LOC100752904 H1.2 linker histone, cluster member in Cricetulus griseus

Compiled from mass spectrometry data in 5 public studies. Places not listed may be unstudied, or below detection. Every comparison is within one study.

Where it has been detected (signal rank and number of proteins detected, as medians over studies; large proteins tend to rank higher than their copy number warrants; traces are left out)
CHO-K1 cells: #16 of 4400 (3 studies, 3 to 1900)
V79 cells: #370 of 2200 (1 study)
CHO cells: #370 of 1100 (1 study)
CHO-K1GS cells: #1100 of 4700 (1 study)

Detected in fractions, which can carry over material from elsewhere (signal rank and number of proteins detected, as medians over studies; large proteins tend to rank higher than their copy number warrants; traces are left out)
CHO-K1 cells, microvesicles: #2 of 300 (1 study)
CHO-K1 cells, extracellular vesicles: #7 of 280 (1 study)

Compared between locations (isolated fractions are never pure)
small extracellular vesicles vs microvesicles, late death phase — Cricetulus griseus CHO-K1 cells — 24x lower (n=2)